**Small polar metabolites in feces of germ-free C57BL/6 mice**

Feces were collected from adult germ-free C57BL/6 mice raised in isolators without any microbes. The samples were profiled by capillary electrophoresis time-of-flight mass spectrometry, which captures small charged metabolites such as amino acids, amines and nucleosides. Germ-free feces serve as the microbe-free baseline for mice colonized with single bacteria or defined consortia.

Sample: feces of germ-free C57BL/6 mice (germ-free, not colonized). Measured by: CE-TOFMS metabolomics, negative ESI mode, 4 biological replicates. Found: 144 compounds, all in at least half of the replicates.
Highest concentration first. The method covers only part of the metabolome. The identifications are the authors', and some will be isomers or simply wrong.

1. Glutamic acid
2. Threonine
3. Lysine
4. Glutamine
5. Asparagine
6. Serine
7. Arginine
8. Allantoin
9. Valine
10. Creatinine
11. Aspartic acid
12. Creatine
13. Leucine
14. Glycine
15. Tyrosine
16. Proline
17. Isoleucine
18. Alanine
19. Histidine
20. Phenylalanine
21. Indole-3-acetaldehyde
22. Guanidoacetic acid
23. Choline
24. Taurine
25. Thymine
26. Uridine
27. Glucosamine
28. Cystine
29. Methionine
30. Thymidine
31. Tryptophan
32. 2'-Deoxyinosine
33. Inosine
34. Methionine sulfoxide
35. Guanosine
36. Trigonelline
37. Proline betaine
38. Hydroxyproline
39. Xanthine
40. N-Acetylglucosamine
41. Citrulline
42. Deoxyguanosine
43. Mannosamine
44. Ophthalmic acid
45. 4-Guanidinobutanoic acid
46. Betaine
47. 1-Methylnicotinamide
48. N-Acetylvaline
49. Ornithine
50. Cytidine
51. Deoxycytidine
52. Pipecolic acid
53. ADMA
54. 5-Hydroxyindoleacetic acid
55. N6,N6,N6-Trimethyllysine
56. Guanine
57. Gly-Leu
58. Carnitine
59. Thiamine
60. Hypoxanthine
61. GABA
62. Argininosuccinic acid
63. Diethanolamine
64. Ectoine
65. N-Acetylhistidine
66. Urocanic acid
67. Nicotinamide
68. 7-Methylguanine
69. Dimethylglycine
70. Glycerophosphocholine
71. beta-Alanine
72. 1-Methylhistamine
73. N6-Acetyllysine
74. 1-Methyladenosine
75. N1-Acetylspermidine
76. Indole-3-acetamide
77. N-Acetylputrescine
78. Methylguanidine
79. Imidazoleacetic acid
80. Putrescine
81. Uracil: found in 2 of 4
82. Betaine aldehyde
83. Cyclohexylamine
84. Hypotaurine
85. Indole-3-acetic acid
86. Riboflavin
87. SDMA
88. Trimethylamine N-oxide
89. Guanidinosuccinic acid
90. Saccharopine
91. Xanthosine
92. 2-Aminoadipic acid
93. 5-Hydroxylysine
94. O-Succinylhomoserine
95. 5-Methyl-2'-deoxycytidine
96. 3-Methylhistidine
97. 3-Aminoisobutyric acid
98. Cytosine
99. Gly-Gly
100. 5-Aminolevulinic acid
101. S-Adenosylmethionine
102. Betonicine
103. gamma-Butyrobetaine
104. Homoserine
105. Pyridoxal
106. N-Acetylglucosylamine: found in 3 of 4
107. Norepinephrine
108. Histamine
109. CAR 2:0
110. Spermidine
111. N-Acetylornithine
112. Cystathionine
113. Glucosaminic acid
114. 1-Aminocyclopropanecarboxylic acid
115. Imidazolelactic acid
116. alpha-Methylserine: found in 3 of 4
117. 1-Amino-2-propanol
118. Glu-Glu
119. Carnosine
120. N8-Acetylspermidine
121. Serotonin
122. N-alpha,N-alpha-Dimethylhistidine
123. Tyramine
124. 3-Methylguanine: found in 3 of 4
125. 5'-Methylthioadenosine
126. DOPA
127. Adenosine
128. N-Acetylhistamine
129. Kynurenine: found in 3 of 4
130. Isoamylamine
131. 5-Methylcytosine
132. Agmatine
133. Thiamine monophosphate: found in 2 of 4
134. S-Adenosylhomocysteine
135. 1,3-Diaminopropane: found in 3 of 4
136. Pyridoxine
137. Pyridoxamine
138. Glutathione disulfide: found in 3 of 4
139. Tryptamine: found in 3 of 4
140. Phenethylamine: found in 2 of 4
141. Dopamine: found in 2 of 4
142. 2-Aminophenol: found in 2 of 4
143. Acetylcholine: found in 2 of 4
144. Spermine: found in 2 of 4

Free amino acids lead the list, with glutamic acid, threonine, lysine, glutamine and asparagine at the top. Without gut microbes to consume them, dietary and host-derived amino acids and nucleosides such as uridine, thymidine and inosine stay in the lumen.